== LOC100810990, Complex III subunit II, Glycine max [I1KGH6] ==

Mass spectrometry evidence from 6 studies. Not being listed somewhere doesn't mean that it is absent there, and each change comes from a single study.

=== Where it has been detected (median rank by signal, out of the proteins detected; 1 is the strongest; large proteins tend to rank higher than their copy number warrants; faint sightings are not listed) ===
radicle; rank 400 of 3100 (1 study)
alternative protein food; rank 680 of 4300 (1 study)
root; rank 1000 of 5500 (1 study)
tofu; rank 600 of 1300 (1 study)
leaf; rank 1700 of 7200 (1 study)
seed; rank 1800 of 3500 (1 study)